Danio rerio lsm5 – U6 snRNA-associated Sm-like protein LSm5 [A7E2L8]

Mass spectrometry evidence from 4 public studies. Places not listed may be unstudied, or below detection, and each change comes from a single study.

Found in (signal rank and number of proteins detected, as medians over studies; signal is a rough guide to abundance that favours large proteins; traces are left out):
larval trunk | #920 of 5700 (1 study)
ventricle | #1600 of 5000 (1 study)
atrium | #1900 of 5300 (1 study)
larva | #4000 of 6000 (1 study)
PAC2 cells | #4400 of 6400 (1 study)